**Sus scrofa ACAD10 (Acyl-CoA dehydrogenase family member 10)**

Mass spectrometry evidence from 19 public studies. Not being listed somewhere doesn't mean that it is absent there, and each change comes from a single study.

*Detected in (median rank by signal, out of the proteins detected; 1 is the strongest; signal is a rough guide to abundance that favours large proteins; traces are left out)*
kidney | no. 470 of 3300 (1 study)
anterior pituitary cells | no. 900 of 6400 (1 study)
heart left ventricle | no. 580 of 2400 (2 studies, 560 to 600)
liver | no. 740 of 3700 (2 studies, 580 to 890)
left ventricle | no. 920 of 5000 (1 study)
right ventricle | no. 1000 of 5000 (1 study)
right atrium | no. 1100 of 5200 (1 study)
heart | no. 780 of 2400 (1 study)
left atrium | no. 1300 of 5200 (1 study)
granulosa cells | no. 1400 of 3100 (1 study)
glomerulus | no. 940 of 1400 (1 study)
oocytes | no. 1100 of 1700 (1 study)
longissimus dorsi muscle | no. 2100 of 5100 (1 study)
stomach pylorus | no. 1600 of 3000 (1 study)
jejunum | no. 1900 of 3500 (1 study)
ileum | no. 1900 of 3300 (1 study)
duodenum | no. 2000 of 3500 (1 study)
pancreas | no. 2800 of 6500 (2 studies, 2700 to 2900)
skeletal muscle | no. 2000 of 3000 (1 study)
pancreatic ductal organoids | no. 3600 of 8300 (1 study)
cerebral cortex | no. 3100 of 4600 (1 study)
lung | no. 3700 of 6100 (1 study)

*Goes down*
Duchenne muscular dystrophy model (DMD exon 52 deletion) vs wild type, in skeletal muscle (tibialis cranialis) of 3.5-month-old pigs: 1.7-fold (n=3)